Serine/threonine-protein kinase 32A (Stk32a) in Mus musculus

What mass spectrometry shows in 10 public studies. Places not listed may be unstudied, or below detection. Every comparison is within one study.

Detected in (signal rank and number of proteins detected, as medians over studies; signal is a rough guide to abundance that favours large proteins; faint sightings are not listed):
MIN6 cells [no. 1800 of 8300 (1 study)]
striatum [no. 2600 of 8300 (2 studies, 770 to 4400)]
pancreatic islets [no. 2900 of 7200 (4 studies, 2600 to 5500)]
cerebellum [no. 4300 of 6400 (2 studies, 4200 to 4300)]
brain [no. 5300 of 8300 (1 study)]

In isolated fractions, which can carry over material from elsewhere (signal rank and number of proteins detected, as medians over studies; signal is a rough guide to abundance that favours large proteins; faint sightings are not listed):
striatum, synaptosomes [no. 710 of 7800 (1 study)]

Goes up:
pancreatic islets of female mice | beta-cell Vps41 knockout vs floxed control | 3.6-fold (n=3)